== GPSM2 (G-protein-signaling modulator 2), Homo sapiens ==

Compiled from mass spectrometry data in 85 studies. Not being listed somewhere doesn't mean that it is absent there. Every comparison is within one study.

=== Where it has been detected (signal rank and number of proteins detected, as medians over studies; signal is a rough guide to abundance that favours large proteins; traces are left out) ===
- hCMEC/D3 cells — no. 1400 of 3200 (1 study)
- colorectal cancer organoids — no. 2200 of 6200 (1 study)
- HCT-15 cells — no. 2200 of 5400 (1 study)
- COR-L24 cells — no. 3100 of 8500 (1 study)
- OV231 cells — no. 3000 of 7200 (1 study)
- urothelial cells — no. 3300 of 7500 (1 study)
- urothelial cells (Homo sapiens with BK polyomavirus) — no. 3300 of 7500 (1 study)
- medulloblastoma — no. 3500 of 8200 (1 study)
- cerebral organoids — no. 2800 of 5300 (2 studies, 520 to 5000)
- medulloblastoma tumor — no. 3500 of 8300 (1 study)
- cancer cell lines — no. 3400 of 7300 (1 study)
- HaCaT cells — no. 3200 of 5800 (1 study)
- OVCAR-3 cells — no. 3700 of 7300 (1 study)
- renal proximal tubular epithelial cells — no. 3800 of 7500 (1 study)
- colon organoids — no. 3800 of 7500 (1 study)
- HFFF-TERT fibroblasts (Homo sapiens with human cytomegalovirus) — no. 3300 of 5800 (1 study)
- articular chondrocytes — no. 3700 of 7200 (1 study)
- renal proximal tubular epithelial cells (Homo sapiens with BK polyomavirus) — no. 3900 of 7500 (1 study)
- BT-20 cells — no. 4100 of 8100 (1 study)
- HaCaT cells (Homo sapiens with Human alphaherpesvirus 1) — no. 3500 of 5800 (1 study)
- esophagus — no. 3600 of 6000 (1 study)
- LS1034 cells — no. 4300 of 7900 (1 study)
- OV81.2 cells — no. 4100 of 7200 (1 study)
- HFFF2 cells (Homo sapiens with Human betaherpesvirus 5) — no. 4000 of 6800 (1 study)
- HFFF2 cells — no. 4000 of 6700 (1 study)
- UM-UC-3 cells — no. 3600 of 5200 (1 study)
- Hs 578T cells — no. 3700 of 5500 (1 study)
- BT-549 cells — no. 4300 of 7500 (1 study)
- DAOY cells — no. 4300 of 7000 (1 study)
- fibroblasts — no. 4400 of 7300 (1 study)
- fibroblasts (Homo sapiens with Murine respirovirus) — no. 4500 of 7300 (1 study)
- SW480 cells — no. 4600 of 7700 (4 studies, 3700 to 6100)
- dermal fibroblasts — no. 4100 of 5900 (1 study)
- D283 Med cells — no. 5200 of 9600 (1 study)
- A375 cells — no. 4600 of 7100 (2 studies, 3800 to 5400)
- A431 cells — no. 4900 of 7900 (1 study)
- SH-SY5Y cells — no. 5000 of 8000 (4 studies, 3500 to 5700)
- lymphoma cell lines — no. 5300 of 9100 (1 study)
- iPSC-derived neurons — no. 5100 of 8200 (2 studies, 4900 to 5200)
- 1BR3-hTERT cells — no. 4900 of 7400 (1 study)
- cultured breast cell line — no. 4800 of 6900 (1 study)
- MDA-MB-231 cells — no. 5000 of 7500 (2 studies, 3800 to 6200)
- 1321N1 cells — no. 6000 of 11000 (1 study)
- LM2 cells — no. 5000 of 7400 (1 study)
- HEK293 cells — no. 5700 of 9000 (5 studies, 4700 to 7500)
- LPS141 cells — no. 5500 of 8200 (1 study)
- lentoid bodies — no. 5700 of 8700 (1 study)
- MDA-MB-468 cells — no. 6600 of 11000 (1 study)
- prostate cancer cells — no. 6700 of 9600 (1 study)
- SK-MEL-28 cells — no. 7200 of 11000 (1 study)
- LS180 cells — no. 7300 of 11000 (1 study)
- Huh7 cells — no. 7400 of 11000 (1 study)

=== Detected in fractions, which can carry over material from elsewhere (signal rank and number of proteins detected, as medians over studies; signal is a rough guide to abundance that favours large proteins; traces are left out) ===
- IMR-90 cells, insoluble fraction — no. 180 of 7300 (1 study)
- angular gyrus, sarkosyl-insoluble fraction — no. 1400 of 7500 (1 study)

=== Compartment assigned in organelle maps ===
- cytosol — U2OS cells, HEK293 cells

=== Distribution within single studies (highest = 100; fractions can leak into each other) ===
- HCC70 cells 100, MCF7 cells 82, HCC1937 cells 76, HCC1954 cells 71, down to HCC1187 cells 36
- BT-20 cells 100, HCC38 cells 65, SUM149PT cells 58, MCF7 cells 57, down to MDA-MB-157 cells 36
- RPMI-8402 cells 100, KARPAS-45 cells 97, HPB-ALL cells 73, MHH-CALL-3 cells 70, down to NALM-16 cells 16
- COR-L24 cells 100, SU.86.86 cells 7, TT cells 5

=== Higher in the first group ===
- human cerebral organoids derived from stem cells; day 43 vs day 0 of differentiation: 1.6-fold (n=4)
- human cerebral organoids derived from stem cells; day 70 vs day 0 of differentiation: 1.8-fold (n=4)
- human cerebral organoids derived from stem cells; day 120 vs day 0 of differentiation: 1.7-fold (n=4)
- human neural stem cells differentiated in culture for 14 days vs human neural stem cells in culture; 14 days of differentiation (PBS) vs undifferentiated: 1.8-fold (n=3)
- human HCCLM3 hepatocellular carcinoma cells; TGFB1 (10 ng/mL, 48 h) vs untreated: 1.5-fold (n=3)
- human HEK293T cells; chronic heat stress 39 °C for 1 day vs 37 °C, wild type: 2.5-fold (n=3)
- human HEK293T cells; chronic heat stress 39 °C for 4 days vs 37 °C, Hsp90α knockout: 2.1-fold (n=3)
- human HEK293T cells; MLN4924 vs DMSO in complete medium: 1.9-fold (n=4)
- human HFFF-TERT fibroblasts; MG132 (from 2 h after infection) vs no MG132, in vaccinia virus infection at 12 h: 2.2-fold (n=3)
- human hTERT-RPE-1 cells synchronised with palbociclib; 15 h (M/early G1) vs 0 h after release from palbociclib arrest: 1.3-fold (n=2)
- H9 human embryonic stem cells differentiating into induced neurons by NGN2 induction; day 2 vs day 0 of neuronal differentiation: 1.5-fold (n=2)
- H9 human embryonic stem cells differentiating into induced neurons by NGN2 induction; day 4 vs day 0 of neuronal differentiation: 1.5-fold (n=2)
- H9 human embryonic stem cells differentiating into induced neurons by NGN2 induction; day 6 vs day 0 of neuronal differentiation: 2.1-fold (n=2)
- H9 human embryonic stem cells differentiating into induced neurons by NGN2 induction; day 8 vs day 0 of neuronal differentiation: 2.2-fold (n=2); this study has 2 more such comparisons
- human KOLF2.1J iPSCs differentiated into neurons in culture; day 3 of neuronal differentiation vs undifferentiated iPSCs: 3.2-fold (n=5)
- human NGN3-inducible iPSC-derived neurons (NGN3m line) differentiated in culture; day 5 vs day 3 of doxycycline-induced NGN3 differentiation: quantified only in Day 5 (n=3)
- human KM-12 colorectal cancer cells; 100 nM CG-428 (2 h) vs DMSO: 1.6-fold (n=3)
- immortalized human KM155C25 skeletal muscle satellite cells; differentiation day 3 (72 h) vs proliferating myoblasts (day -1): 1.4-fold (n=3)
- early-stage non-small cell lung cancer tumours; large cell neuroendocrine carcinoma vs adenocarcinoma: 1.6-fold (n=10)
- human RD embryonal rhabdomyosarcoma cells; STAU1 knockdown vs control: 2.8-fold (n=3)
- human ReNcell neural stem cells differentiated into neurons; day 8 vs day 0 of neuronal induction, 2D culture: 1.8-fold (n=2)
- human ReNcell neural stem cells differentiated into neurons; day 18 vs day 0 of neuronal induction, 2D culture: 1.7-fold (n=2)
- human ReNcell neural stem cells differentiated into neurons; day 3 vs day 0 of neuronal induction, 3D culture: 2-fold (n=2)
- human ReNcell neural stem cells differentiated into neurons; day 8 vs day 0 of neuronal induction, 3D culture: 2.2-fold (n=2)
- human ReNcell neural stem cells differentiated into neurons; day 18 vs day 0 of neuronal induction, 3D culture: 2.9-fold (n=2)
- human SEM B-cell acute lymphoblastic leukemia cells carrying an auxin-inducible degron on CTCF; CTCF degradation by IAA (48 h) vs untreated: 1.9-fold (n=3)

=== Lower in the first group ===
- human A431 epidermoid carcinoma cells; gefitinib (48 h) vs untreated, both with control siRNA: 1.4-fold (n=3)
- human Calu-3 lung adenocarcinoma cells; ancestral SARS-CoV-2 (3 days) vs UV-inactivated ancestral virus: 1.3-fold (n=3)
- human Calu-3 lung adenocarcinoma cells; ancestral SARS-CoV-2 (3 days) vs not infected: 1.4-fold (n=3)
- human Calu-3 lung adenocarcinoma cells; alpha variant SARS-CoV-2 (3 days) vs not infected: 1.3-fold (n=3)
- human Calu-3 lung adenocarcinoma cells; ancestral SARS-CoV-2 (7 days) vs not infected: 1.3-fold (n=3)
- colorectal cancer patient-derived organoid cells expanded in culture; interferon gamma (600 ng/ml, 48 h) vs DMSO vehicle control: 2.6-fold (n=3)
- human HEK cells with inducible His-tagged SPG7; doxycycline-induced SPG7 E409Q vs uninduced (DMSO): 1.7-fold (n=5)
- human JMSU1 bladder cancer cells; erdafitinib-resistant vs parental: 2.3-fold (n=3)
- human MCF7 breast cancer cells; long-term estrogen-deprived (LTED) vs parental, both serum-starved and unstimulated: 2.2-fold (n=3)
- human MCF7 breast cancer cells; tamoxifen-resistant (TAMR) vs parental, both serum-starved and unstimulated: quantified only in parental 0 min (n=3)
- human MCF7 breast cancer cells; tamoxifen-resistant (TAMR) cells with 4-hydroxytamoxifen vs parental cells in normal medium: 2.2-fold (n=3)
- human MDA-MB-231 breast cancer cells; palbociclib (7 days) vs DMSO, in serum-containing medium: 1.5-fold (n=2)
- human MDA-MB-231 breast cancer cells; palbociclib (7 days) vs DMSO, serum-free medium for the last 24 h: 1.5-fold (n=3)
- human NCI-H1944 lung adenocarcinoma cells; IFN-γ (24 h) vs no IFN-γ, both with negative control siRNA: 1.5-fold (n=3)
- human NCI-H1944 lung adenocarcinoma cells; IFN-γ (48 h) vs no IFN-γ, both with negative control siRNA: 1.4-fold (n=3)
- human NCI-H1944 lung adenocarcinoma cells; IFN-γ (24 h) vs no IFN-γ, both with PTP4A1 siRNA: 1.8-fold (n=3)
- human NCI-H1944 lung adenocarcinoma cells; IFN-γ (48 h) vs no IFN-γ, both with PTP4A1 siRNA: 1.8-fold (n=3)
- human PANC-1 pancreatic carcinoma cells; vvDD-IL15 vaccinia virus infection vs mock: 1.6-fold (n=4)
- human PANC-1 pancreatic carcinoma cells; vvDD-IL2 vaccinia virus infection vs mock: 1.6-fold (n=4)
- human SKBR3 cells; 10-fold excess cysteine vs complete medium (24 h): 2.7-fold (n=3)
- human SW1222 colorectal cancer cells; acidic pH 6.4 vs pH 7.4, both in hypoxia: 1.9-fold (n=3)
- human SW620 colorectal adenocarcinoma cells vs human SW480 colorectal adenocarcinoma cells; SW620 vs SW480 cells: 1.4-fold (n=3)

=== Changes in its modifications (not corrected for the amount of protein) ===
- S408 phosphorylation (P81274): human MCF7 breast cancer cells; tamoxifen-resistant (TAMR) vs parental, both serum-starved and unstimulated: 6.3-fold lower (n=3)
- S408 phosphorylation (P81274): human PANC-1 pancreatic carcinoma cells; vvDD-IL2 vaccinia virus infection vs mock: 2-fold lower (n=4)
- S408 phosphorylation (P81274): human SW-480 colorectal adenocarcinoma cells; LB-100 (4 µM, 12 h) vs untreated: 1.8-fold lower (n=4)
- S483 phosphorylation (P81274): human HaCaT cells; 10% serum (10 min) vs untreated: 3.6-fold higher (n=4)
- S483 phosphorylation (P81274): human MCF7 breast cancer cells; long-term estrogen-deprived (LTED) vs parental, both serum-starved and unstimulated: 6.6-fold lower (n=3)
- S483 phosphorylation (P81274): human MIA PaCa-2 cells; 10% serum (10 min) vs untreated: 1.8-fold higher (n=4)
- S483 phosphorylation (P81274): human OVCAR5 ovarian cancer cells; cisplatin for 24 h vs untreated, V5-CT45 cells: quantified only in CT45 untreated (n=4)
- S565 phosphorylation (P81274): human hepatocellular carcinoma cells, phosphopeptide-enriched; glucagon vs vehicle: 3.6-fold higher (n=4)
- S565 phosphorylation (P81274): human RPE1 epithelial cells; DYRK1B-SFB overexpression (doxycycline, 36 h) vs DYRK1B control line: 1.6-fold higher (n=2)
- T418 phosphorylation (P81274): human HaCaT cells; 10% serum (10 min) vs untreated: 2.4-fold lower (n=4)
- T418 phosphorylation (P81274): human PANC-1 pancreatic carcinoma cells; vvDD-IL2 vaccinia virus infection vs mock: 2.6-fold lower (n=4)